2,3-Dihydroxy-3-methylbutanoic acid

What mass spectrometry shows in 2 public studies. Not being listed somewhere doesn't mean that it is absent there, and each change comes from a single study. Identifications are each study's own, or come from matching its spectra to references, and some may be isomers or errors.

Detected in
mother bulb (Corydalis yanhusuo): 1 study
son bulb (Corydalis yanhusuo): 1 study
fruit (Prunus armeniaca): 1 study

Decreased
maturity period vs expansion period — mother bulbs of field-grown Corydalis yanhusuo — 2.1-fold (n=3)

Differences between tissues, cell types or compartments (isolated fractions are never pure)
son bulb vs mother bulb, expansion period — Corydalis yanhusuo — 1.7-fold lower (n=3)